HTH cro/C1-type domain-containing protein (BT_4035) in Bacteroides thetaiotaomicron [Q8A0I6]

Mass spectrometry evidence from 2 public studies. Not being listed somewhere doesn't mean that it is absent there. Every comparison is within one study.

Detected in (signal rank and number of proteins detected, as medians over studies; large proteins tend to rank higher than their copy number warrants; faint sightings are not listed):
cultured cells (Bacteroides thetaiotaomicron with Agathobacter rectalis) | #1300 of 2000 (1 study)

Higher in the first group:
egg-white protein vs glucose as sole carbon source [Bacteroides thetaiotaomicron VPI-5482 cultures in minimal medium]: quantified only in Egg white (n=3)
mucin vs glucose as sole carbon source [Bacteroides thetaiotaomicron VPI-5482 cultures in minimal medium]: quantified only in Mucin (n=3)